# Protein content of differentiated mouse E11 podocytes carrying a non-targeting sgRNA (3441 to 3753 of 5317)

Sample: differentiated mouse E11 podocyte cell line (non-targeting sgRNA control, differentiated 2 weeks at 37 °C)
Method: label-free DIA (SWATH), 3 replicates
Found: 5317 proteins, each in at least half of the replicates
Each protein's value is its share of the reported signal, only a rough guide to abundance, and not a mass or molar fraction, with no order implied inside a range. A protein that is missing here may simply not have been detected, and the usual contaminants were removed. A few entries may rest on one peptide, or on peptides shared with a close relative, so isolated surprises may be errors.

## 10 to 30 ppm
Aak1 AP2-associated protein kinase 1
Abcf3 ATP-binding cassette sub-family F member 3
Acad10 Acyl-CoA dehydrogenase family member 10
Acbd5 Acyl-CoA-binding domain-containing protein 5
Acox3 Peroxisomal acyl-coenzyme A oxidase 3
Acsf2 Medium-chain acyl-CoA ligase ACSF2, mitochondrial
Adarb1 Double-stranded RNA-specific editase 1
Add3 Gamma-adducin
Aebp1 Adipocyte enhancer-binding protein 1
Agap1 Arf-GAP with GTPase, ANK repeat and PH domain-containing protein 1
Agfg1 Arf-GAP domain and FG repeat-containing protein 1
Aida Axin interactor, dorsalization-associated protein
Aldh5a1 Succinate-semialdehyde dehydrogenase, mitochondrial
Alg9 Alpha-1,2-mannosyltransferase ALG9
Ampd2 AMP deaminase 2
Anln Anillin
Antkmt Adenine nucleotide translocase lysine N-methyltransferase
Aph1a Gamma-secretase subunit APH-1A
Arfgef1 Brefeldin A-inhibited guanine nucleotide-exchange protein 1
Arfgef2/Arfgef1 Brefeldin A-inhibited guanine nucleotide-exchange protein 2
Arid1a AT-rich interactive domain-containing protein 1A
Arih1 E3 ubiquitin-protein ligase ARIH1
Ascc3 Activating signal cointegrator 1 complex subunit 3
Atp11a Phospholipid-transporting ATPase IH
B3glct Beta-1,3-glucosyltransferase
Baiap2l1 BAR/IMD domain-containing adapter protein 2-like 1
Bckdha 2-oxoisovalerate dehydrogenase subunit alpha, mitochondrial
Bcl7b B-cell CLL/lymphoma 7 protein family member B
Bcs1l Mitochondrial chaperone BCS1
Carm1 Histone-arginine methyltransferase CARM1
Cbx8 Chromobox protein homolog 8
Cc2d1a Coiled-coil and C2 domain-containing protein 1A
Ccdc127 Coiled-coil domain-containing protein 127
Ccdc167 Coiled-coil domain-containing protein 167
Ccdc86 Coiled-coil domain-containing protein 86
Cd164 Sialomucin core protein 24
Cd200 OX-2 membrane glycoprotein
Cdc34 Ubiquitin-conjugating enzyme E2 R1
Cdk5 Cyclin-dependent kinase 5
Cdk5rap3 CDK5 regulatory subunit-associated protein 3
Cdk7 Cyclin-dependent kinase 7
Cdkl4 Cyclin-dependent kinase-like 4
Cdkn2c Cyclin-dependent kinase 4 inhibitor C
Cds2 Phosphatidate cytidylyltransferase 2
Chaf1b Chromatin assembly factor 1 subunit B
Chchd6 MICOS complex subunit Mic25
Chmp5 Charged multivesicular body protein 5
Chmp6 Charged multivesicular body protein 6
Clcc1 Chloride channel CLIC-like protein 1
Cluh Clustered mitochondria protein homolog
Cmc1 COX assembly mitochondrial protein homolog
Cmc4 Cx9C motif-containing protein 4
Cnot10 CCR4-NOT transcription complex subunit 10
Col5a2 Collagen alpha-2(V) chain
Commd4 COMM domain-containing protein 4
Commd7 COMM domain-containing protein 7
Cox15 Heme A synthase COX15
Csk Tyrosine-protein kinase CSK
Cstf2t Cleavage stimulation factor subunit 2 tau variant
Ctr9 RNA polymerase-associated protein CTR9 homolog
Cwc22 Pre-mRNA-splicing factor CWC22 homolog
Cyth3 Cytohesin-3
Daxx Death domain-associated protein 6
Dctn6 Dynactin subunit 6
Ddc Aromatic-L-amino-acid decarboxylase
Ddx41 Probable ATP-dependent RNA helicase DDX41
Dennd4c DENN domain-containing protein 4C
Dhx16 RNA helicase
Dst Dystonin
Dynlt3 Dynein light chain Tctex-type 3
Ect2l Epithelial cell-transforming sequence 2 oncogene-like
Edem3 ER degradation-enhancing alpha-mannosidase-like protein 3
Efhd2 EF-hand domain-containing protein D2
Efnb1 Ephrin-B1
Ehmt1/Ehmt2 Histone-lysine N-methyltransferase EHMT1
Elovl5 Very long chain fatty acid elongase 5
Eps15 Epidermal growth factor receptor substrate 15
Ergic3 Endoplasmic reticulum-Golgi intermediate compartment protein 3
Exog Nuclease EXOG, mitochondrial
Exosc1 Exosome complex component CSL4
Exosc10 Exosome complex component 10
Exosc6 Exosome complex component MTR3
Fam107b Protein FAM107B
Fam20b Glycosaminoglycan xylosylkinase
Fcgrt IgG receptor FcRn large subunit p51
Fdxr NADPH:adrenodoxin oxidoreductase, mitochondrial
Fgfr2 Fibroblast growth factor receptor 2
Flrt2 Leucine-rich repeat transmembrane protein FLRT2
Foxk1 Forkhead box protein K1
Gadd45gip1 Large ribosomal subunit protein mL64
Gemin5 Gem-associated protein 5
Gfm2 Ribosome-releasing factor 2, mitochondrial
Gipc1 PDZ domain-containing protein GIPC1
Gnpat Dihydroxyacetone phosphate acyltransferase
Gnpda2 Glucosamine-6-phosphate deaminase 2
Gosr2 Golgi SNAP receptor complex member 2
Gpatch11 G patch domain-containing protein 11
Gtf2e1 General transcription factor IIE subunit 1
Gtf3c1 General transcription factor 3C polypeptide 1
Gtf3c4 General transcription factor 3C polypeptide 4
Gtpbp3 5-taurinomethyluridine-[tRNA] synthase subunit GTPB3, mitochondrial
Hbs1l HBS1-like protein
Hdac6 Protein deacetylase HDAC6
Hectd4 HECT domain E3 ubiquitin protein ligase 4
Hells Lymphocyte-specific helicase
Hint3 Adenosine 5'-monophosphoramidase HINT3
Hipk4 Homeodomain-interacting protein kinase 4
Hpf1 Histone PARylation factor 1
Hs1bp3 HCLS1-binding protein 3
Hsdl2 Hydroxysteroid dehydrogenase-like protein 2
Ifi204 Interferon-activable protein 204
Igfbp2 Insulin-like growth factor-binding protein 2
Inip SOSS complex subunit C
Ints10 Integrator complex subunit 10
Ints11 Integrator complex subunit 11
Ints3 Integrator complex subunit 3
Irgq Immunity-related GTPase family Q protein
Isy1 Pre-mRNA-splicing factor ISY1 homolog
Jak1 Tyrosine-protein kinase JAK1
Jpt1 Jupiter microtubule associated homolog 1
Kdelr2 ER lumen protein-retaining receptor 2
Kdm3b Lysine-specific demethylase 3B
Kif13b Kinesin family member 13B
Kifbp KIF-binding protein
Kifc3 Kinesin-like protein KIFC3
L2hgdh L-2-hydroxyglutarate dehydrogenase, mitochondrial
Lbp Lipopolysaccharide-binding protein
Ldb1 LIM domain-binding protein 1
Lgals8 Galectin-8
Lig3 DNA ligase 3
Llgl1 Lethal(2) giant larvae protein homolog 1
Lpgat1 Acyl-CoA:lysophosphatidylglycerol acyltransferase 1
Lrrc8c Volume-regulated anion channel subunit LRRC8C
Lrrfip2 Leucine-rich repeat flightless-interacting protein 2
Lsg1 Large subunit GTPase 1 homolog
Lsm12 Protein LSM12
Lztfl1 Leucine zipper transcription factor-like protein 1
Maea E3 ubiquitin-protein transferase MAEA
Mafg/Maff Transcription factor MafG
Magi3 Membrane-associated guanylate kinase, WW and PDZ domain-containing protein 3
Mcat Malonyl-CoA-acyl carrier protein transacylase, mitochondrial
Mex3d RNA-binding protein MEX3D
Mff Mitochondrial fission factor
Mical2 [F-actin]-monooxygenase MICAL2
Mien1 Migration and invasion enhancer 1
Mindy1 Ubiquitin carboxyl-terminal hydrolase MINDY-1
Minpp1 Multiple inositol polyphosphate phosphatase 1
Mki67 Proliferation marker protein Ki-67
Mlycd Malonyl-CoA decarboxylase, mitochondrial
Morc2a ATPase MORC2A
Morc3 MORC family CW-type zinc finger protein 3
Mphosph10 U3 small nucleolar ribonucleoprotein protein MPP10
Mrpl2 Large ribosomal subunit protein uL2m
Mrpl23 Large ribosomal subunit protein uL23m
Mrpl41 Large ribosomal subunit protein mL41
Mrpl48 Large ribosomal subunit protein mL48
Mrpl54 Large ribosomal subunit protein mL54
Mtfr1l Mitochondrial fission regulator 1-like
Mug2 Murinoglobulin-2
Myo1e Unconventional myosin-Ie
Myo3b Myosin-IIIb
Ncor2 Nuclear receptor corepressor 2
Ndrg3 Protein NDRG3
Necap2 Adaptin ear-binding coat-associated protein 2
Nek9 Serine/threonine-protein kinase Nek9
Nmt2 Glycylpeptide N-tetradecanoyltransferase 2
Nol10 Nucleolar protein 10
Nop14 Nucleolar protein 14
Nt5dc1 5'-nucleotidase domain-containing protein 1
Ntn4 Netrin-4
Nubp2 Cytosolic Fe-S cluster assembly factor NUBP2
Nubpl Iron-sulfur cluster transfer protein NUBPL
Nudt19 Acyl-coenzyme A diphosphatase NUDT19
Nudt2 Bis(5'-nucleosyl)-tetraphosphatase [asymmetrical]
Nudt9 ADP-ribose pyrophosphatase, mitochondrial
Nup210 Nuclear pore membrane glycoprotein 210
Nxn Nucleoredoxin
Oxa1l Mitochondrial inner membrane protein OXA1L
P3h4 Endoplasmic reticulum protein SC65
Pacc1 Proton-activated chloride channel
Pak1ip1 p21-activated protein kinase-interacting protein 1
Pals2/Mpp2 Protein PALS2
Papola Poly(A) polymerase alpha
Parp12 Protein mono-ADP-ribosyltransferase PARP12
Patl1 Protein PAT1 homolog 1
Pbk Lymphokine-activated killer T-cell-originated protein kinase
Pde6d Retinal rod rhodopsin-sensitive cGMP 3',5'-cyclic phosphodiesterase subunit delta
Pdk1 [Pyruvate dehydrogenase (acetyl-transferring)] kinase isozyme 1, mitochondrial
Peak1 Inactive tyrosine-protein kinase PEAK1
Pef1 Peflin
Pex11b Peroxisomal membrane protein 11B
Pex19 Peroxisomal biogenesis factor 19
Phf2 Lysine-specific demethylase PHF2
Pigg GPI ethanolamine phosphate transferase 2
Pigu GPI-anchor transamidase component PIGU
Pin4 Peptidyl-prolyl cis-trans isomerase NIMA-interacting 4
Plcb3 1-phosphatidylinositol 4,5-bisphosphate phosphodiesterase beta-3
Pnpla6 Patatin-like phospholipase domain-containing protein 6
Pnpla8 Calcium-independent phospholipase A2-gamma
Pon3 Serum paraoxonase/lactonase 3
Ppox Protoporphyrinogen oxidase
Ppp1r8 Nuclear inhibitor of protein phosphatase 1
Ppp2r5a Serine/threonine-protein phosphatase 2A 56 kDa regulatory subunit alpha isoform
Ppp2r5b Serine/threonine-protein phosphatase 2A 56 kDa regulatory subunit beta isoform
Ppp4r3b Serine/threonine-protein phosphatase 4 regulatory subunit 3B
Prim1 DNA primase small subunit
Prkar2b cAMP-dependent protein kinase type II-beta regulatory subunit
Prkca Protein kinase C alpha type
Prr12 Proline-rich protein 12
Psd3 PH and SEC7 domain-containing protein 3
Psmg3 Proteasome assembly chaperone 3
Ptdss2 Phosphatidylserine synthase 2
Ptpn14 Tyrosine-protein phosphatase non-receptor type 14
Pwp1 Periodic tryptophan protein 1 homolog
Pxdn Peroxidasin homolog
Pycr1 Pyrroline-5-carboxylate reductase 1, mitochondrial
Q91WE4 UPF0729 protein C18orf32 homolog
Rasa1 RAS p21 protein activator 1
Rasl11a Ras-like protein family member 11A
Rbbp5 Retinoblastoma-binding protein 5
Rbm7 RNA-binding protein 7
Rbpj Recombining binding protein suppressor of hairless
Rbpms2/Rbpms RNA-binding protein with multiple splicing 2
Reps1 RalBP1-associated Eps domain-containing protein 1
Riox2 Ribosomal oxygenase 2
Ripor1 Rho family-interacting cell polarization regulator 1
Rmdn1 Regulator of microtubule dynamics protein 1
Rmnd1 Required for meiotic nuclear division protein 1 homolog
Rnf20 E3 ubiquitin-protein ligase BRE1A
Rpap3 RNA polymerase II-associated protein 3
Rpia Ribose-5-phosphate isomerase
Rps6ka3 Ribosomal protein S6 kinase alpha-3
S100a16 Protein S100-A16
Saraf Store-operated calcium entry-associated regulatory factor
Scfd2 Sec1 family domain-containing protein 2
Sdc1 Syndecan-1
Sdcbp Syntenin-1
Sdr39u1 Epimerase family protein SDR39U1
Sgsh Heparan N-sulfatase
Skic2 Superkiller complex protein 2
Skic3 Superkiller complex protein 3
Slain2 SLAIN motif-containing protein 2
Slc38a7 Sodium-coupled neutral amino acid transporter 7
Slc8a2 Sodium/calcium exchanger 2
Slc9a6 Sodium/hydrogen exchanger 6
Slco1a5 Solute carrier organic anion transporter family member 1A5
Smap2 Stromal membrane-associated protein 2
Smim11 Small integral membrane protein 11
Smyd5 Protein-lysine N-trimethyltransferase SMYD5
Srek1 Splicing regulatory glutamine/lysine-rich protein 1
Srpk2/Srpk1 SRSF protein kinase 2
Stam Signal transducing adapter molecule 1
Stat5a Signal transducer and activator of transcription 5A
Stau1 Double-stranded RNA-binding protein Staufen homolog 1
Stx16 Syntaxin-16
Stx17 Syntaxin-17
Suds3 Sin3 histone deacetylase corepressor complex component SDS3
Syne3 Nesprin-3
Synj2bp Synaptojanin-2-binding protein
Tanc1 Protein TANC1
Tapbp Tapasin
Tbc1d5 TBC1 domain family member 5
Tbrg4 FAST kinase domain-containing protein 4
Tcp11l2 T-complex protein 11-like protein 2
Tdrkh Tudor and KH domain-containing protein
Tex10 Testis-expressed protein 10
Thoc7 THO complex subunit 7 homolog
Tiprl TIP41-like protein
Tkfc Triokinase/FMN cyclase
Tln2 Talin-2
Tmem120a Transmembrane protein 120A
Tmx2 Thioredoxin-related transmembrane protein 2
Tor1a Torsin-1A
Tor4a Torsin-4A
Tox4 TOX high mobility group box family member 4
Tprn Taperin
Tpx2 Targeting protein for Xklp2
Trappc2l Trafficking protein particle complex subunit 2-like protein
Trim33 E3 ubiquitin-protein ligase TRIM33
Trim47 E3 ubiquitin-protein ligase TRIM47
Trim56 E3 ubiquitin-protein ligase TRIM56
Trio Triple functional domain protein
Trpv4 Transient receptor potential cation channel subfamily V member 4
Tsen34 tRNA-splicing endonuclease subunit Sen34
Tsnax Translin-associated protein X
Tssc4 U5 small nuclear ribonucleoprotein TSSC4
Tubgcp4 Gamma-tubulin complex component 4
Txndc15 Thioredoxin domain-containing protein 15
Ube2j1 Ubiquitin-conjugating enzyme E2 J1
Ubxn7 UBX domain-containing protein 7
Uchl3 Ubiquitin carboxyl-terminal hydrolase isozyme L3
Uggt2 UDP-glucose glycoprotein glucosyltransferase 2
Unc45a Protein unc-45 homolog A
Urb1 Nucleolar pre-ribosomal-associated protein 1
Uxs1 UDP-glucuronic acid decarboxylase 1
Vps11 Vacuolar protein sorting-associated protein 11 homolog
Vps13a Intermembrane lipid transfer protein VPS13A
Vps28 Vacuolar protein sorting-associated protein 28 homolog
Vps51 Vacuolar protein sorting-associated protein 51 homolog
Vrk2 Serine/threonine-protein kinase VRK2
Washc2 WASH complex subunit 2
Wdfy3 WD repeat and FYVE domain-containing protein 3
Wdr33 pre-mRNA 3' end processing protein WDR33
Wdr45b WD repeat domain phosphoinositide-interacting protein 3
Wdr6 tRNA (34-2'-O)-methyltransferase regulator WDR6
Wrnip1 ATPase WRNIP1
Xab2 Pre-mRNA-splicing factor SYF1
Xpnpep3 Xaa-Pro aminopeptidase 3
Yars2 Tyrosine--tRNA ligase, mitochondrial
Ythdc1 YTH domain-containing protein 1
Zc3h15 Zinc finger CCCH domain-containing protein 15
Zdhhc13 Palmitoyltransferase ZDHHC13
Zranb2 Zinc finger Ran-binding domain-containing protein 2